Mus musculus Txn2 Thioredoxin, mitochondrial [P97493] (entries 1 to 155 of 311)

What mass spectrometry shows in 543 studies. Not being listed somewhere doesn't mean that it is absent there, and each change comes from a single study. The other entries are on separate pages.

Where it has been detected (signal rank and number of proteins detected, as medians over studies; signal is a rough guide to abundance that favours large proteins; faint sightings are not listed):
orthotopic ovarian tumor: rank 160 of 930 (1 study)
hepatocytes: rank 430 of 5300 (4 studies, 100 to 2900)
renal proximal tubule cells: rank 360 of 2000 (1 study)
liver-recruited macrophages: rank 640 of 4600 (1 study)
MIN6 cells: rank 950 of 8300 (1 study)
quadriceps muscle: rank 600 of 3100 (3 studies, 400 to 1800)
muscle-tendon junction: rank 660 of 3400 (1 study)
intestinal epithelial cells: rank 980 of 7300 (1 study)
neural progenitor cells: rank 950 of 6300 (1 study)
Hoxb8-derived macrophages: rank 790 of 4300 (1 study)
pancreatic cancer cells: rank 1000 of 7100 (1 study)
oocytes and preimplantation embryos: rank 640 of 2600 (1 study)
right ventricle: rank 910 of 4900 (3 studies, 640 to 3000)
cortex: rank 800 of 3400 (4 studies, 690 to 1900)
diaphragm: rank 1100 of 6100 (1 study)
C2C12 myotubes: rank 860 of 3800 (3 studies, 630 to 1000)
femur: rank 1100 of 6200 (1 study)
forearm bone: rank 1100 of 6400 (1 study)
cardiomyocytes: rank 600 of 1800 (3 studies, 570 to 1000)
dentate gyrus: rank 980 of 4700 (1 study)
heart infarct border zone: rank 770 of 2900 (1 study)
colon epithelium (Mus musculus with Citrobacter rodentium): rank 1200 of 6300 (1 study)
skeletal muscle fibers: rank 640 of 1800 (1 study)
sperm: rank 930 of 3800 (2 studies, 660 to 1200)
full-grown oocytes: rank 710 of 2200 (1 study)
LSK hematopoietic stem and progenitor cells: rank 590 of 1500 (1 study)
iKras PDAC cells: rank 1100 of 5100 (1 study)
Renca cells: rank 460 of 920 (1 study)
left atrium: rank 1100 of 5500 (1 study)
astrocytes: rank 1200 of 6200 (1 study)
kidney cortex: rank 640 of 1700 (1 study)
pelvis: rank 1300 of 6100 (1 study)
pericytes: rank 1100 of 5000 (1 study)
peritoneal macrophages: rank 1300 of 6800 (1 study)
cortical neurons (Mus musculus with West Nile virus): rank 1100 of 4800 (1 study)
2-cell embryo: rank 770 of 2200 (1 study)
primary hepatocytes: rank 1200 of 4900 (2 studies, 130 to 2200)
soleus muscle: rank 990 of 3500 (6 studies, 460 to 1500)
left ventricle: rank 1200 of 4900 (4 studies, 660 to 3000)
macrophages: rank 1200 of 5500 (2 studies, 500 to 2000)
1-cell embryo: rank 840 of 2500 (1 study)
spinal cord stem cell cultures: rank 1500 of 7700 (1 study)
heart: rank 990 of 3400 (33 studies, middle half 680 to 1600)
frontal cortex: rank 1100 of 4200 (3 studies, 920 to 1800)
neural stem cells: rank 1000 of 3600 (2 studies, 780 to 1300)
mixed forebrain culture: rank 1000 of 3300 (1 study)
brain endothelial cells: rank 1200 of 4900 (4 studies, 1000 to 1300)
calvarial osteoblasts: rank 1200 of 4800 (1 study)
heart left ventricle: rank 830 of 2200 (4 studies, 740 to 1300)
MutuDC cells: rank 1500 of 6400 (1 study)
right atrium: rank 1400 of 5500 (1 study)
brown adipose tissue: rank 1200 of 4300 (11 studies, middle half 1000 to 1600)
striatum: rank 1500 of 6100 (6 studies, 1200 to 4900)
3T3-L1 adipocytes: rank 1000 of 3000 (1 study)
cortical neurons: rank 1500 of 5800 (6 studies, 1200 to 3800)
liver: rank 1400 of 4800 (77 studies, middle half 970 to 1900)
skeletal muscle: rank 1200 of 3700 (12 studies, middle half 1100 to 1900)
cancer-associated fibroblasts: rank 1500 of 5500 (1 study)
colon epithelial cells: rank 1400 of 4700 (5 studies, 700 to 2900)
cerebral cortex: rank 1700 of 6300 (11 studies, middle half 1600 to 2400)
pancreatic epithelial cells: rank 1600 of 5400 (1 study)
intestine: rank 1900 of 7600 (3 studies, 1600 to 2000)
pluripotent stem cells: rank 1800 of 7000 (1 study)
Hepa 1-6 cells: rank 1700 of 6100 (2 studies, 750 to 2600)
kidney: rank 1500 of 5100 (21 studies, middle half 1200 to 1800)
nucleus accumbens: rank 1600 of 5400 (1 study)
NIH-3T3 cells: rank 1600 of 5300 (6 studies, 1200 to 3200)
kidney tubules: rank 1700 of 6100 (2 studies, 1100 to 2300)
T cells: rank 1800 of 6100 (3 studies, 1100 to 3500)
IMG microglial cells: rank 2000 of 7700 (2 studies, 1500 to 2500)
BV-2 cells: rank 1800 of 6200 (3 studies, 1100 to 2200)
Y1 cells: rank 1300 of 3400 (1 study)
suprachiasmatic nucleus: rank 900 of 1500 (1 study)
neuroblastoma tumor: rank 2100 of 8200 (2 studies)
calvaria: rank 1600 of 4600 (1 study)
gastrocnemius muscle: rank 1400 of 3800 (4 studies, 460 to 1900)
splenic red pulp macrophages: rank 1900 of 6400 (1 study)
intestinal organoids: rank 1600 of 4600 (3 studies, 1200 to 2900)
cortical cultures: rank 1600 of 4200 (1 study)
rectus femoris muscle: rank 1300 of 2700 (1 study)
hypothalamus: rank 1900 of 6200 (6 studies, 1300 to 2500)
bone marrow-derived macrophages (Mus musculus with Mycobacterium avium): rank 1100 of 2100 (1 study)
small cell lung cancer cells: rank 1900 of 5700 (1 study)
brain: rank 1800 of 5400 (33 studies, middle half 1300 to 2500)
muscle: rank 1500 of 3500 (2 studies, 1200 to 1800)
motor cortex: rank 1100 of 2100 (1 study)
cardiac endothelial cells: rank 1200 of 2100 (1 study)
cerebellum: rank 1900 of 6000 (7 studies, 940 to 3600)
subcutaneous white adipose tissue: rank 2100 of 7100 (2 studies, 1900 to 2300)
large intestine: rank 2200 of 7300 (1 study)
hematopoietic progenitor cells: rank 2100 of 6600 (1 study)
embryonic cerebral cortex: rank 2000 of 6200 (2 studies, 640 to 3400)
spermatogonia: rank 2200 of 7300 (1 study)
B16-F10 cells: rank 2200 of 7400 (1 study)
Pfa1 embryonic fibroblasts: rank 1100 of 1900 (1 study)
tendon: rank 1600 of 3600 (1 study)
hippocampus: rank 1800 of 4900 (23 studies, middle half 1400 to 2600)
extensor digitorum longus muscle: rank 1500 of 3400 (2 studies, 1100 to 1900)
AML cells: rank 2000 of 5600 (1 study)
retina: rank 1800 of 4400 (9 studies, middle half 1300 to 2000)
urine: rank 1200 of 2000 (1 study)
cortical cultures (Mus musculus with Human alphaherpesvirus 1): rank 1700 of 4100 (1 study)
spleen T cells: rank 1600 of 3300 (1 study)
mammary xenograft tumor (Homo sapiens with Mus musculus): rank 2400 of 8100 (1 study)
corpus callosum: rank 1900 of 5100 (2 studies, 1000 to 2800)
Purkinje cells: rank 1400 of 2600 (1 study)
granulosa cells: rank 1500 of 3200 (1 study)
MII oocytes: rank 1700 of 3800 (2 studies, 510 to 2900)
gonadal white adipocytes: rank 2400 of 7600 (1 study)
Th17 cells: rank 1500 of 3100 (1 study)
GT1-7 cells: rank 1700 of 3700 (1 study)
gonadal adipose tissue: rank 2200 of 6400 (1 study)
colon: rank 1900 of 4400 (8 studies, middle half 1300 to 2200)
skin fibroblasts: rank 2100 of 5400 (1 study)
lung fibroblasts: rank 2400 of 7100 (1 study)
Ba/F3 cells: rank 2000 of 4900 (3 studies, 1400 to 2500)
4-cell embryo: rank 1700 of 3600 (2 studies, 660 to 2800)
pancreatic islets: rank 2200 of 5900 (5 studies, 1400 to 5700)
epididymal white adipose tissue: rank 2100 of 5500 (4 studies, 1800 to 2500)
NCU10K cells: rank 1700 of 3600 (1 study)
fibroblasts: rank 2400 of 6400 (2 studies, 2000 to 2700)
tibialis anterior muscle: rank 1300 of 2000 (1 study)
cortico-hippocampal neurons: rank 1800 of 3800 (1 study)
pre-B cells: rank 1600 of 3000 (2 studies, 1200 to 2100)
spinal cord neural stem cells: rank 2200 of 5400 (1 study)
small intestine: rank 2400 of 6000 (2 studies, 1500 to 3300)
spleen: rank 2600 of 7500 (9 studies, middle half 2000 to 4000)
Pfa1 cells: rank 1900 of 4100 (1 study)
immortalized macrophages: rank 2100 of 4900 (1 study)
CD8+ T cells: rank 2500 of 6800 (8 studies, middle half 1600 to 3400)
glomerulus: rank 2500 of 6300 (3 studies, 1200 to 2600)
retinal progenitor cells: rank 2200 of 4700 (1 study)
adipose tissue: rank 2600 of 6500 (1 study)
activated splenocytes: rank 2300 of 5000 (1 study)
microglia: rank 2500 of 6000 (5 studies, 1500 to 3100)
ovary: rank 2700 of 6900 (2 studies, 2100 to 3200)
lung: rank 2500 of 6000 (12 studies, middle half 2000 to 3300)
thymus: rank 2900 of 7800 (3 studies, 1100 to 4400)
thalamus: rank 3100 of 8800 (1 study)
alveolar macrophages: rank 2100 of 4000 (1 study)
bone marrow-derived dendritic cells: rank 1900 of 3200 (1 study)
blood progenitor cells: rank 3000 of 8300 (1 study)
bone marrow pro/pre-B cells: rank 2200 of 4200 (1 study)
RAW264.7 cells: rank 1900 of 3300 (2 studies, 1100 to 2800)
cultured hippocampal neurons: rank 2200 of 4400 (1 study)
CD4+ T cells: rank 2600 of 6100 (5 studies, 1500 to 4200)
kidney medullary cells: rank 2200 of 4200 (1 study)
bone marrow-derived macrophages: rank 2700 of 6100 (7 studies, 1100 to 3600)
immortalized bone marrow-derived macrophages: rank 2100 of 3900 (4 studies, 1500 to 2900)
dorsal root ganglion: rank 3000 of 7900 (3 studies, 2100 to 4100)
blood basophils: rank 2100 of 3700 (1 study)
8-cell embryo: rank 2200 of 3900 (2 studies, 1100 to 3300)
hippocampal neurons: rank 3100 of 8000 (1 study)
reprogrammed hepatocytes: rank 2200 of 3800 (1 study)
stomach: rank 3100 of 7700 (3 studies, 2300 to 5000)